== KHDRBS1 (KH RNA binding domain containing, signal transduction associated 1), Chlorocebus sabaeus ==

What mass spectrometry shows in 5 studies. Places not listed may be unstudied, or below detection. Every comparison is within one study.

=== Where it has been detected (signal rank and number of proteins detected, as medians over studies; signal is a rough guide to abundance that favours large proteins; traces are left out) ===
COS-7 cells | no. 750 of 7900 (1 study)
Vero E6 cells | no. 600 of 5100 (2 studies, 530 to 680)
Vero E6 cells (Chlorocebus sabaeus with Severe acute respiratory syndrome coronavirus 2) | no. 640 of 4300 (4 studies, 180 to 890)